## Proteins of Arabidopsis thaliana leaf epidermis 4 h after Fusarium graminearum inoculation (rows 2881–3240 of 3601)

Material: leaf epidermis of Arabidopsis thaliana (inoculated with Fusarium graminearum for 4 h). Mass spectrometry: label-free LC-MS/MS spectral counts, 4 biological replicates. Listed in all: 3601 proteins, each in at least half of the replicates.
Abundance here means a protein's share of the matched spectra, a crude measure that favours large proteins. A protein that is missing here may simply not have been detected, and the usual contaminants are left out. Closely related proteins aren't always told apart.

Tetratricopeptide repeat (TPR)-like superfamily protein (At3g53560): 61 ppm; C-terminal binding protein AN (AN): 61 ppm; Small ribosomal subunit protein eS24z (RPS24A): 61 ppm; Peptidyl-prolyl cis-trans isomerase FKBP20-1 (FKBP20-1): 61 ppm; MLO-like protein 2 (MLO2): 61 ppm; Alkaline/neutral invertase A, mitochondrial (INVA): 61 ppm, found in 3 of 4; Large ribosomal subunit protein eL28z (RPL28A): 61 ppm; Argininosuccinate lyase, chloroplastic (At5g10920): 61 ppm, found in 3 of 4; Protein arginine N-methyltransferase 1.1 (PRMT11): 61 ppm; ATPase 2, plasma membrane-type (AHA2): 61 ppm, found in 3 of 4; unknown protein (At4g37820): 61 ppm, found in 3 of 4; Calmodulin-binding protein 60 B (CBP60B): 61 ppm, found in 3 of 4; Protein LUTEIN DEFICIENT 5, chloroplastic (CYP97A3): 61 ppm, found in 3 of 4; Adenylate kinase 2, chloroplastic (At5g47840): 61 ppm, found in 3 of 4; Probable LRR receptor-like serine/threonine-protein kinase At1g53440 (At1g53440): 61 ppm; Exocyst complex component EXO70B1 (EXO70B1): 61 ppm, found in 3 of 4; Triphosphate tunnel metalloenzyme 3 (TTM3): 61 ppm, found in 3 of 4; Probable fucosyltransferase 4 (FUT4): 61 ppm, found in 3 of 4; DnaJ protein ERDJ2B (ERDJ2B): 61 ppm; Polyadenylate-binding protein RBP47B' (RBP47B'): 61 ppm; GPN-loop GTPase QQT2 (QQT2): 61 ppm, found in 3 of 4; DNA-binding enhancer protein-related (At3g06610): 61 ppm, found in 3 of 4; Glutamyl-tRNA(Gln) amidotransferase subunit C, chloroplastic/mitochondrial (GATC): 61 ppm; Peptidyl-prolyl cis-trans isomerase FKBP16-1, chloroplastic (FKBP16-1): 61 ppm, found in 3 of 4.
Protein disulfide-isomerase 5-4 (PDIL5-4): 61 ppm; FLUCTUATING-LIGHT-ACCLIMATION protein 1, chloroplastic (FLAP1): 61 ppm, found in 3 of 4; SNARE-interacting protein KEULE (KEU): 60 ppm, found in 3 of 4; Large ribosomal subunit protein bL19cz (At4g17560): 60 ppm, found in 3 of 4; RNA-binding (RRM/RBD/RNP motifs) family protein (At3g07810): 60 ppm, found in 3 of 4; unknown protein (At2g15860): 60 ppm, found in 3 of 4; Polyamine oxidase 3 (PAO3): 60 ppm, found in 3 of 4; Mitogen-activated protein kinase 12 (MPK12): 60 ppm, found in 3 of 4; Rhodanese-like domain-containing protein 11, chloroplastic (STR11): 60 ppm, found in 3 of 4; Peptidyl-prolyl cis-trans isomerase CYP71 (CYP71): 60 ppm, found in 3 of 4; Protein DEFECTIVE IN EXINE FORMATION 1 (DEX1): 60 ppm, found in 3 of 4; Metal-dependent phosphohydrolase (At1g17330): 60 ppm, found in 3 of 4; Deaminated glutathione amidase, chloroplastic/cytosolic (NLP2): 60 ppm, found in 3 of 4; ATP-dependent zinc metalloprotease FTSH 12, chloroplastic (FTSH12): 60 ppm, found in 3 of 4; FAD/NAD(P)-binding oxidoreductase family protein (At1g55980): 60 ppm, found in 3 of 4; Phosphoinositide phosphatase SAC8 (SAC8): 60 ppm, found in 3 of 4; Protein of unknown function (DUF1640) (At2g16460): 60 ppm, found in 3 of 4; Protein STRICTOSIDINE SYNTHASE-LIKE 12 (SSL12): 60 ppm, found in 3 of 4; Clathrin interactor EPSIN 1 (EPSIN1): 60 ppm, found in 3 of 4; Transcription factor MAMYB (MAMYB): 60 ppm, found in 3 of 4; Methionine--tRNA ligase, chloroplastic/mitochondrial (OVA1): 60 ppm, found in 3 of 4; SNF1-related protein kinase catalytic subunit alpha KIN11 (KIN11): 60 ppm, found in 3 of 4; Tetratricopeptide repeat (TPR)-like superfamily protein (At1g27150): 60 ppm, found in 3 of 4; Peptidyl-prolyl cis-trans isomerase FKBP18, chloroplastic (FKBP18): 60 ppm, found in 3 of 4.
Protein ACCUMULATION AND REPLICATION OF CHLOROPLASTS 6, chloroplastic (ARC6): 60 ppm, found in 3 of 4; Ras-related protein RABE1a (RABE1A): 60 ppm, found in 3 of 4; Cytochrome P450 71B26 (CYP71B26): 60 ppm, found in 3 of 4; Peroxidase 17 (PER17): 60 ppm, found in 2 of 4; Prolycopene isomerase, chloroplastic (CRTISO): 60 ppm, found in 2 of 4; Disease resistance protein RPP8 (RPP8): 60 ppm, found in 2 of 4; Calcium-dependent protein kinase 1 (CPK1): 60 ppm, found in 2 of 4; Pyruvate dehydrogenase E1 component subunit beta-3, chloroplastic (E1-BETA-2): 60 ppm, found in 2 of 4; YlmG homolog protein 1-2, chloroplastic (YLMG1-2): 42 ppm, found in 2 of 4; Mitochondrial import inner membrane translocase subunit TIM44-2 (TIM44-2): 42 ppm, found in 2 of 4; Probable serine/threonine-protein kinase PBL17 (PBL17): 42 ppm, found in 2 of 4; Long-chain-alcohol oxidase FAO4B (FAO4B): 42 ppm, found in 2 of 4; Monooxygenase 1 (MO1): 42 ppm, found in 2 of 4; Protein MANNAN SYNTHESIS-RELATED 2 (MSR2): 42 ppm, found in 2 of 4; Polygalacturonate 4-alpha-galacturonosyltransferase (GAUT1): 42 ppm; FUNCTIONS IN: molecular_function unknown (At5g11680): 42 ppm; Magnesium transporter MRS2-11, chloroplastic (MRS2-11): 42 ppm; Nuclear pore complex protein NUP50A (NUP50A): 42 ppm; unknown protein (At1g33810): 42 ppm; Probable glutathione peroxidase 3, mitochondrial (GPX3): 42 ppm; Mitochondrial import receptor subunit TOM20-2 (TOM20-2): 42 ppm; Vacuolar protein sorting-associated protein 29 (VPS29): 42 ppm; Lariat debranching enzyme (DBR1): 42 ppm; Sister chromatid cohesion protein PDS5 homolog C (PDS5C): 42 ppm.
Probable histone-arginine methyltransferase 1.4 (PRMT14): 42 ppm, found in 3 of 4; Protein SUPPRESSOR OF NPR1-1 CONSTITUTIVE 4 (LRK10L-2.6): 42 ppm, found in 3 of 4; Dolichyl-diphosphooligosaccharide--protein glycosyltransferase subunit DAD1 (DAD1): 42 ppm; Large ribosomal subunit protein uL18c (RPL18): 42 ppm; B3 domain-containing protein REM19 (REM19): 42 ppm, found in 3 of 4; 3-deoxy-manno-octulosonate cytidylyltransferase, mitochondrial (KDSB): 42 ppm, found in 3 of 4; Pseudouridine-5'-phosphate glycosidase (PUMY): 42 ppm; Histidine biosynthesis bifunctional protein hisIE, chloroplastic (HISN2): 42 ppm; Protein NRT1/ PTR FAMILY 8.1 (NPF8.1): 42 ppm; Homoarginine-6-hydroxylase 2-ODD-C23.1 (2ODDC23.1): 42 ppm; Transducin/WD40 repeat-like superfamily protein (At3g53390): 42 ppm; unknown protein (At3g52610): 42 ppm; Prefoldin subunit 3 (PFD3): 42 ppm; SH3 domain-containing protein 2 (SH3P2): 42 ppm; Putative glycosyltransferase 7 (GT7): 42 ppm, found in 3 of 4; 1,4-dihydroxy-2-naphthoyl-CoA synthase, peroxisomal (MENB): 42 ppm; Plant invertase/pectin methylesterase inhibitor superfamily protein (At3g62820): 42 ppm; Nuclear pore complex protein NUP1 (NUP1): 42 ppm; Rhodanese-like domain-containing protein 4A, chloroplastic (STR4A): 42 ppm; SH3 domain-containing protein 3 (SH3P3): 42 ppm; unknown protein (At5g62140): 42 ppm; Protein CROWDED NUCLEI 4 (CRWN4): 42 ppm, found in 3 of 4; Late embryogenesis abundant protein 46 (LEA46): 42 ppm; Ras-related protein RABF2b (RABF2B): 42 ppm.
Protein MAEA homolog (MAEA): 42 ppm; O-Glycosyl hydrolases family 17 protein (At3g55430): 42 ppm; PI-PLC X domain-containing protein At5g67130 (At5g67130): 42 ppm, found in 3 of 4; ZCW7 (At1g59600): 42 ppm; Chloroplastic ATP-dependent Clp protease proteolytic subunit 1 (clpP1): 42 ppm; Enoyl-CoA delta isomerase 3 (ECI3): 42 ppm; 2-oxoglutarate (2OG) and Fe(II)-dependent oxygenase superfamily protein (At4g16770): 42 ppm; Large ribosomal subunit protein eL37z (RPL37A): 42 ppm; Protein AUXIN SIGNALING F-BOX 3 (AFB3): 42 ppm; IAA-amino acid hydrolase ILR1 (ILR1): 42 ppm; Protein FATTY ACID EXPORT 3, chloroplastic (FAX3): 42 ppm, found in 3 of 4; Starch synthase 3, chloroplastic/amyloplastic (SS3): 42 ppm; OVARIAN TUMOR DOMAIN-containing deubiquitinating enzyme 5 (OTU5): 42 ppm; Pre-mRNA cleavage factor Im 25 kDa subunit 2 (CFIS2): 42 ppm; GrpE protein homolog 1, mitochondrial (Mge1): 42 ppm, found in 3 of 4; CAAX prenyl protease 1 homolog (FACE1): 42 ppm; protein kinase-related (At1g66940): 42 ppm; Protein farnesyltransferase/geranylgeranyltransferase type-1 subunit alpha (FTA): 42 ppm, found in 3 of 4; S-adenosyl-L-methionine-dependent methyltransferases superfamily protein (At4g29590): 42 ppm; 3-ketoacyl-CoA synthase 12 (KCS12): 42 ppm; Calcium-transporting ATPase 1 (ACA1): 42 ppm; Protein TAB2 homolog, chloroplastic (ATAB2): 42 ppm; SNARE-like superfamily protein (At1g80500): 42 ppm; 26S proteasome regulatory subunit RPN13 (RPN13): 42 ppm.
Protein transport protein SEC23 D (SEC23D): 42 ppm; F-box protein SKIP16 (SKIP16): 42 ppm; Tetratricopeptide repeat (TPR)-like superfamily protein (At4g08320): 42 ppm; Translation initiation factor eIF3 subunit (At1g66070): 42 ppm; Non-specific lipid-transfer protein 6 (LTP6): 42 ppm; Homeobox protein knotted-1-like 3 (KNAT3): 42 ppm, found in 3 of 4; Protein of unknown function (DUF3133) (At1g01440): 42 ppm, found in 3 of 4; Transmembrane 9 superfamily member 7 (TMN7): 42 ppm; Serine/threonine protein phosphatase 2A 55 kDa regulatory subunit B' delta isoform (B'DELTA): 42 ppm, found in 3 of 4; Amine oxidase [copper-containing] zeta, peroxisomal (CuAOzeta): 42 ppm; lumazine-binding family protein (At2g20690): 42 ppm, found in 3 of 4; Coronatine-insensitive protein 1 (COI1): 42 ppm; Syntaxin-43 (SYP43): 42 ppm, found in 3 of 4; Steroid 5-alpha-reductase DET2 (DET2): 42 ppm; unknown protein (At3g10020): 42 ppm; Chloroplast processing peptidase (PLSP1): 42 ppm; Phosphoglycerate mutase family protein (At3g60440): 42 ppm, found in 3 of 4; UDP-glycosyltransferase 74C1 (UGT74C1): 42 ppm; Peroxisomal membrane protein 11D (PEX11D): 42 ppm; unknown protein (At2g25510): 42 ppm; UBP1-associated protein 2C (UBA2C): 42 ppm; Thioredoxin reductase 1, mitochondrial (NTR1): 42 ppm; sn-2 acyl-lipid omega-3 desaturase (ferredoxin), chloroplastic (FAD7): 42 ppm, found in 3 of 4; Protease Do-like 5, chloroplastic (DEGP5): 42 ppm.
rRNA 2'-O-methyltransferase fibrillarin 2 (FIB2): 42 ppm; unknown protein (At5g23920): 42 ppm; UDP-glucuronic acid decarboxylase 5 (UXS5): 42 ppm; Large ribosomal subunit protein eL27x (RPL27C): 42 ppm; Zinc protease PQQL-like (At5g56730): 42 ppm; Plasmodesmata-located protein 3 (PDLP3): 42 ppm; Phosphoenolpyruvate carboxylase family protein (At2g43180): 42 ppm, found in 3 of 4; inter-alpha-trypsin inhibitor heavy chain-related (At1g19110): 42 ppm, found in 3 of 4; NADH dehydrogenase [ubiquinone] iron-sulfur protein 8-A, mitochondrial (At1g79010): 42 ppm; Alpha/beta hydrolase domain-containing protein WAV2 (WAV2): 42 ppm; unknown protein (At4g39840): 42 ppm; Protein of unknown function, DUF538 (At5g19860): 42 ppm, found in 3 of 4; unknown protein (At2g03420): 42 ppm; Cysteine and histidine-rich domain-containing protein RAR1 (RAR1): 42 ppm; Fimbrin-5 (FIM5): 42 ppm; Probable fructokinase-7 (At5g51830): 42 ppm; Pollen Ole e 1 allergen and extensin family protein (At1g78040): 42 ppm; Varicose-related protein (VCR): 42 ppm; Putative clathrin assembly protein At2g25430 (At2g25430): 42 ppm; 7-hydroxymethyl chlorophyll a reductase, chloroplastic (HCAR): 42 ppm; Serine carboxypeptidase 24 (SCPL24): 42 ppm; Protein transport protein SEC23 E (SEC23E): 42 ppm; Ubiquitin-conjugating enzyme E2 4 (UBC4): 42 ppm; Tetratricopeptide repeat (TPR)-like superfamily protein (At4g37210): 42 ppm.
Small ribosomal subunit protein bS16cy (RPS16-1): 42 ppm; Cysteine proteinase inhibitor 5 (CYS5): 42 ppm; Protein MANNAN SYNTHESIS-RELATED 1 (MSR1): 42 ppm; D-2-hydroxyglutarate dehydrogenase, mitochondrial (D2HGDH): 42 ppm; Probable ADP-ribosylation factor GTPase-activating protein AGD6 (AGD6): 42 ppm; Bifunctional phosphatase IMPL2, chloroplastic (HISN7): 42 ppm; Myosin-6 (XI-2): 42 ppm; Chloride channel protein CLC-a (CLC-A): 42 ppm, found in 3 of 4; Putative transcription elongation factor SPT5 homolog 1 (At4g08350): 42 ppm; Nudix hydrolase 19, chloroplastic (NUDT19): 42 ppm; DEAD-box ATP-dependent RNA helicase 11 (RH11): 42 ppm; Leucine aminopeptidase (LKHA4): 42 ppm; Small ribosomal subunit protein cS23z (At1g68590): 42 ppm, found in 3 of 4; Single-stranded DNA-binding protein WHY3, chloroplastic (WHY3): 42 ppm; Leucine-rich repeat (LRR) family protein (At5g07910): 42 ppm; PLC-like phosphodiesterases superfamily protein (At4g38690): 42 ppm; Polyketide cyclase/dehydrase and lipid transport superfamily protein (At4g23680): 41 ppm, found in 2 of 4; SKP1-like protein 1B (SKP1B): 41 ppm, found in 2 of 4; Phosphoinositide phospholipase C 1 (PLC1): 41 ppm, found in 2 of 4; Basic endochitinase B (CHI-B): 41 ppm, found in 2 of 4; Casein kinase II subunit alpha-4, chloroplastic (CKA4): 41 ppm, found in 2 of 4; Histone deacetylase complex subunit SAP18 (At2g45640): 41 ppm, found in 3 of 4; Cytochrome c-2 (CYTC-2): 41 ppm, found in 3 of 4; Heparanase-like protein 3 (At5g34940): 41 ppm, found in 3 of 4.
Acetolactate synthase small subunit 2, chloroplastic (AHASS2): 41 ppm; transcription regulator NOT2/NOT3/NOT5 family protein (At5g18230): 41 ppm; Allene oxide cyclase 3, chloroplastic (AOC3): 41 ppm; Glutaredoxin-C1 (GRXC1): 41 ppm; Histone deacetylase 19 (HDA19): 41 ppm; Eukaryotic translation initiation factor 2 subunit alpha (EIF2A): 41 ppm; Cytochrome P450 81D1 (CYP81D1): 41 ppm; Calcium-binding protein CML42 (CML42): 41 ppm, found in 3 of 4; Serine/threonine protein phosphatase 2A regulatory subunit B''beta (B''BETA): 41 ppm, found in 3 of 4; Sterol 3-beta-glucosyltransferase UGT80B1 (UGT80B1): 41 ppm, found in 3 of 4; Protein SGT1 homolog A (SGT1A): 41 ppm; NAD(P)-linked oxidoreductase superfamily protein (At1g14345): 41 ppm; Catalase-1 (CAT1): 41 ppm; Sec14p-like phosphatidylinositol transfer family protein (At1g75170): 41 ppm, found in 3 of 4; Uncharacterized protein At5g03900, chloroplastic (At5g03900): 41 ppm, found in 3 of 4; unknown protein (At3g17900): 41 ppm, found in 3 of 4; ARM repeat superfamily protein (At5g27970): 41 ppm; SNW/SKI-interacting protein (SKIP): 41 ppm, found in 3 of 4; Probable chalcone--flavanone isomerase 3 (CHI3): 41 ppm, found in 3 of 4; Curculin-like (mannose-binding) lectin family protein (At5g18470): 41 ppm, found in 3 of 4; Ferritin-3, chloroplastic (FER3): 41 ppm; Vesicle-associated membrane protein 727 (VAMP727): 41 ppm; ankyrin repeat family protein (At3g04710): 41 ppm; alpha/beta-Hydrolases superfamily protein (At2g44970): 41 ppm, found in 3 of 4.
O-Glycosyl hydrolases family 17 protein (At3g04010): 41 ppm, found in 3 of 4; NADPH-dependent aldehyde reductase-like protein, chloroplastic (At3g03980): 41 ppm; Probable protein phosphatase 2C 71 (At5g24940): 41 ppm; NifU-like protein 5, mitochondrial (NIFU5): 41 ppm, found in 3 of 4; 4-hydroxy-tetrahydrodipicolinate synthase 2, chloroplastic (DHDPS2): 41 ppm; Acireductone dioxygenase 4 (ARD4): 41 ppm, found in 3 of 4; Pectinesterase 1 (PME1): 41 ppm; Vacuolar protein sorting-associated protein 35B (VPS35B): 41 ppm, found in 3 of 4; Kinesin-like protein KIN-13A (KIN13A): 41 ppm, found in 3 of 4; Nucleobase-ascorbate transporter 6 (NAT6): 41 ppm, found in 3 of 4; unknown protein (At3g21400): 41 ppm; Thiol-disulfide oxidoreductase LTO1 (LTO1): 41 ppm, found in 3 of 4; Mitochondrial glycoprotein family protein (At2g41600): 41 ppm; Tetratricopeptide repeat (TPR)-like superfamily protein (At4g39820): 41 ppm; Fatty acyl-CoA reductase 6, chloroplastic (FAR6): 41 ppm; Probable pectinesterase/pectinesterase inhibitor 17 (PME17): 41 ppm, found in 3 of 4; Cofactor-independent phosphoglycerate mutase (At4g09520): 41 ppm, found in 3 of 4; Receptor-like protein 51 (RLP51): 41 ppm, found in 3 of 4; Tyrosine-protein phosphatase RLPH2 (RLPH2): 41 ppm, found in 3 of 4; unknown protein (At2g38790): 41 ppm, found in 3 of 4; Galactose oxidase/kelch repeat superfamily protein (At2g36360): 41 ppm, found in 3 of 4; Cysteine-rich receptor-like protein kinase 2 (CRK2): 41 ppm; Large ribosomal subunit protein P1z (RPP1B): 41 ppm, found in 3 of 4; Type II inositol polyphosphate 5-phosphatase 15 (IP5P15): 41 ppm, found in 3 of 4.
Hypoxanthine-guanine phosphoribosyltransferase (At1g71750): 41 ppm; UDP-glycosyltransferase 84A3 (UGT84A3): 41 ppm, found in 3 of 4; Gamma-glutamylcyclotransferase 2-3 (GGCT2;3): 41 ppm; COP9 signalosome complex subunit 2 (CSN2): 41 ppm; Probable aldo-keto reductase 3 (At1g60690): 41 ppm, found in 3 of 4; Syntaxin-61 (SYP61): 41 ppm, found in 3 of 4; Tetratricopeptide repeat domain-containing protein PYG7, chloroplastic (PYG7): 41 ppm; Tubulin alpha-6 chain (TUBA6): 41 ppm; Linoleate 9S-lipoxygenase 1 (LOX1): 41 ppm, found in 3 of 4; Small ribosomal subunit protein RACK1y (RACK1B): 41 ppm, found in 3 of 4; Proteasome component (PCI) domain protein (At5g15610): 41 ppm, found in 3 of 4; Arogenate dehydratase 5, chloroplastic (ADT5): 41 ppm, found in 3 of 4; Conserved oligomeric Golgi complex subunit 3 (COG3): 41 ppm, found in 3 of 4; Probable methyltransferase PMT26 (At5g64030): 41 ppm, found in 3 of 4; Protein transport protein SEC13 homolog B (SEC13B): 41 ppm, found in 3 of 4; F-actin-capping protein subunit alpha (At3g05520): 41 ppm, found in 3 of 4; Fasciclin-like arabinogalactan protein 18 (FLA18): 41 ppm, found in 3 of 4; Translocator protein homolog (TSPO): 41 ppm, found in 3 of 4; Transcription initiation factor TFIID subunit 15b (TAF15B): 41 ppm, found in 3 of 4; UDP-sugar pyrophosphorylase (USP): 41 ppm, found in 3 of 4; Mitochondrial import inner membrane translocase subunit TIM8 (TIM8): 41 ppm, found in 3 of 4; catalytics (At2g35450): 41 ppm, found in 3 of 4; Vacuolar protein sorting-associated protein 54, chloroplastic (VPS54): 41 ppm, found in 3 of 4; Oleoyl-acyl carrier protein thioesterase 2, chloroplastic (FATA2): 41 ppm, found in 3 of 4.
SNARE-like superfamily protein (At5g02280): 41 ppm, found in 3 of 4; Sm-like protein LSM6A (LSM6A): 41 ppm, found in 3 of 4; alpha/beta-Hydrolases superfamily protein (At1g74640): 41 ppm, found in 3 of 4; transcription regulators (At3g47610): 41 ppm, found in 3 of 4; GDSL esterase/lipase At4g18970 (At4g18970): 41 ppm, found in 3 of 4; Glycine-rich RNA-binding protein 5, mitochondrial (RBG5): 41 ppm, found in 3 of 4; Alcohol dehydrogenase-like 1 (At1g22430): 41 ppm, found in 3 of 4; Putative BPI/LBP family protein At1g04970 (At1g04970): 41 ppm, found in 3 of 4; BRASSINOSTEROID INSENSITIVE 1-associated receptor kinase 1 (BAK1): 41 ppm, found in 3 of 4; Reticulon-like protein B8 (RTNLB8): 41 ppm, found in 3 of 4; Autophagy-related protein 18a (ATG18A): 41 ppm, found in 3 of 4; Probable calcium-binding protein CML49 (CML49): 41 ppm, found in 3 of 4; 2-oxoisovalerate dehydrogenase subunit beta 2, mitochondrial (DIN4): 41 ppm; ADP-ribosylation factor 3 (ARF3): 41 ppm; Protein WVD2-like 4 (WDL4): 41 ppm, found in 3 of 4; Mitochondrial outer membrane import complex protein METAXIN (MTX1): 41 ppm; Eukaryotic translation initiation factor 5A-3 (ELF5A-3): 41 ppm; Bifunctional dihydrofolate reductase-thymidylate synthase 1 (THY-1): 41 ppm; Enolase 1, chloroplastic (ENO1): 41 ppm; 26S proteasome non-ATPase regulatory subunit 3 homolog B (RPN3B): 41 ppm; Ureide permease 2 (UPS2): 41 ppm, found in 3 of 4; FGGY family of carbohydrate kinase (At4g30310): 41 ppm, found in 3 of 4; Protein MAIN-LIKE 2 (At2g04865): 41 ppm, found in 3 of 4; unknown protein (AT2G04280.1): 41 ppm.
Vacuolar-processing enzyme gamma-isozyme (At4g32940): 41 ppm; Glutathione S-transferase U4 (GSTU4): 41 ppm; Glucan endo-1,3-beta-glucosidase 3 (At2g01630): 41 ppm; Probable methyltransferase PMT1 (At3g23300): 41 ppm, found in 3 of 4; Probable receptor-like protein kinase At2g47060 (At2g47060): 41 ppm, found in 3 of 4; Ferredoxin C 1, chloroplastic (FDC1): 41 ppm; O-Glycosyl hydrolases family 17 protein (At3g07320): 41 ppm, found in 3 of 4; Thioredoxin M3, chloroplastic (GAT1): 41 ppm; Peptidase C15, pyroglutamyl peptidase I-like (At1g23440): 41 ppm; Thylakoid lumenal 17.9 kDa protein, chloroplastic (At4g24930): 41 ppm; S-adenosyl-L-methionine-dependent methyltransferases superfamily protein (At4g22530): 41 ppm; Phosphoribosylaminoimidazole-succinocarboxamide synthase, chloroplastic (PUR7): 41 ppm, found in 3 of 4; Tryptophan synthase alpha chain (TRPA1): 41 ppm; Epimerase family protein SDR39U1 homolog, chloroplastic (GC1): 41 ppm, found in 3 of 4; Peptide deformylase 1A, chloroplastic/mitochondrial (PDF1A): 41 ppm, found in 3 of 4; Protein transport protein SEC23 A (SEC23A): 41 ppm, found in 3 of 4; Protein ACTIVITY OF BC1 COMPLEX KINASE 7, chloroplastic (ABC1K7): 41 ppm; Large ribosomal subunit protein eL31z (RPL31A): 41 ppm, found in 3 of 4; 2-oxoisovalerate dehydrogenase subunit alpha 1, mitochondrial (At1g21400): 41 ppm; ABC transporter G family member 7 (ABCG7): 41 ppm; Gamma-soluble NSF attachment protein (GSNAP): 41 ppm; Type IV inositol polyphosphate 5-phosphatase 3 (IP5P3): 41 ppm; DNA damage-binding protein 1b (DDB1B): 41 ppm; unknown protein (At3g53470): 41 ppm.
Enoyl-[acyl-carrier-protein] reductase, mitochondrial (At3g45770): 41 ppm; Tetraspanin-3 (TET3): 41 ppm; Strigolactone esterase D14 (D14): 41 ppm; Homogentisate solanesyltransferase, chloroplastic (HST): 41 ppm; Light-harvesting complex-like protein 3 isotype 1, chloroplastic (LIL3.1): 41 ppm; pFDCC methylesterase MES16 (MES16): 41 ppm, found in 3 of 4; K(+) efflux antiporter 3, chloroplastic (KEA3): 41 ppm; Annexin D3 (ANN3): 41 ppm; Ran BP2/NZF zinc finger-like superfamily protein (At3g15680): 41 ppm; Auxin-binding protein 1 (ERABP1): 41 ppm; Embryo-specific protein ATS3B (ATS3B): 41 ppm; Putative membrane lipoprotein (At4g17085): 41 ppm; ABC transporter C family member 2 (ABCC2): 41 ppm; Receptor-like protein kinase HERK 1 (HERK1): 41 ppm, found in 3 of 4; Chitin elicitor receptor kinase 1 (CERK1): 41 ppm, found in 3 of 4; Thioredoxin superfamily protein (At1g21350): 41 ppm; Large ribosomal subunit protein P2w (RPP2D): 41 ppm; Alpha-L-fucosidase 1 (FUC1): 41 ppm; GDSL esterase/lipase At4g01130 (At4g01130): 41 ppm; Probable uridine nucleosidase 2 (URH2): 41 ppm; Serine carboxypeptidase-like 50 (SCPL50): 41 ppm; Bet1-like SNARE 1-1 (BET11): 41 ppm; Protein NRT1/ PTR FAMILY 6.4 (NPF6.4): 41 ppm; Protein FATTY ACID EXPORT 2, chloroplastic (FAX2): 41 ppm, found in 3 of 4.
E3 ubiquitin-protein ligase UPL1 (UPL1): 41 ppm; Histidine-containing phosphotransfer protein 5 (AHP5): 41 ppm; Superoxide dismutase [Cu-Zn] 3 (CSD3): 41 ppm; Flavonol 3-O-glucosyltransferase (UGT78D2): 41 ppm; Small ribosomal subunit protein eS7x (RPS7C): 41 ppm; Probable inactive receptor kinase RLK902 (RLK902): 41 ppm, found in 3 of 4; FUNCTIONS IN: molecular_function unknown (At3g29130): 41 ppm, found in 3 of 4; Vacuolar protein sorting-associated protein 52 A (VPS52): 41 ppm; SRP72 RNA-binding domain (At1g67680): 41 ppm, found in 3 of 4; Protein DETOXIFICATION 46, chloroplastic (DTX46): 41 ppm; Lung seven transmembrane receptor family protein (At1g72480): 41 ppm; Cytochrome P450 71A22 (CYP71A22): 41 ppm, found in 3 of 4; Sucrose transport protein SUC2 (SUC2): 41 ppm; Ubiquitin receptor RAD23b (RAD23B): 41 ppm; Mitochondrial ATP synthase subunit G protein (At4g26210): 41 ppm; Protein HOTHEAD (HTH): 41 ppm, found in 3 of 4; Eukaryotic translation initiation factor 4B3 (EIF4B3): 41 ppm, found in 3 of 4; unknown protein (At5g58100): 41 ppm; Sugar transport protein 14 (STP14): 41 ppm, found in 3 of 4; Membrane fusion protein Use1 (At3g55600): 41 ppm; Xyloglucan 6-xylosyltransferase 2 (XXT2): 41 ppm; L-type lectin-domain containing receptor kinase IV.4 (LECRK44): 41 ppm; Arabinogalactan O-methyltransferase 1 (AGM1): 41 ppm, found in 3 of 4; DNA repair RAD52-like protein 2, chloroplastic (RAD52-2): 41 ppm.